Title: ZFP36L1, ZFP36 ring finger protein like 1 in Chlorocebus sabaeus

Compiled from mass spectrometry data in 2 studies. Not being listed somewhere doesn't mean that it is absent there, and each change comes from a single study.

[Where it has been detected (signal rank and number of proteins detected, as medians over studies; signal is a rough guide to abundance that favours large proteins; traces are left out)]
* Vero E6 cells	rank 2400 of 6100 (1 study)
* Vero E6 cells (Chlorocebus sabaeus with Severe acute respiratory syndrome coronavirus 2)	rank 3300 of 6100 (1 study)
* COS-7 cells	rank 5400 of 7900 (1 study)

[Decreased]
* SARS-CoV-2 infection (24 h) vs mock, in Vero E6 African green monkey kidney cells: 1.4× (n=3)